CELE_ZK1248.11 (E3 SUMO-protein ligase NSE2) in Caenorhabditis elegans

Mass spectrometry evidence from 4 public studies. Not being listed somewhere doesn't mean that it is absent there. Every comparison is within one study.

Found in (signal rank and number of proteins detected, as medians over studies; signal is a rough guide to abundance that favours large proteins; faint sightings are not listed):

gonad — rank 1800 of 2700 (1 study)
whole body — rank 3500 of 5200 (2 studies)

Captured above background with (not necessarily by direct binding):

unmodified C RNA bait vs beads only, in streptavidin bead pull-downs from gravid adult Caenorhabditis elegans lysate: quantified only in unmodified C (n=3)